# CELE_W02B12.1, Lipase_GDSL domain-containing protein in Caenorhabditis elegans

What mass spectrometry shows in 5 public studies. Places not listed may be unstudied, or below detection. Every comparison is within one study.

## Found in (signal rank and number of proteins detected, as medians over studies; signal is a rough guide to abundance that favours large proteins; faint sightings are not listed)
  intestine  #1500 of 2100 (1 study)
  young adult  #2600 of 5200 (2 studies, 2100 to 3100)
  whole animal  #2700 of 5200 (2 studies, 2200 to 3300)

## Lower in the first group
  1-day-old adult Caenorhabditis elegans sek-1 mutant worms; cisplatin (300 ug/ml, 6 h) vs untreated, in sek-1 mutants: 1.9× (n=4)

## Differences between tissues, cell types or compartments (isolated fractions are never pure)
  Caenorhabditis elegans; gonad vs intestine, single-worm tissue: quantified only in intestine, 1 worm (n=6)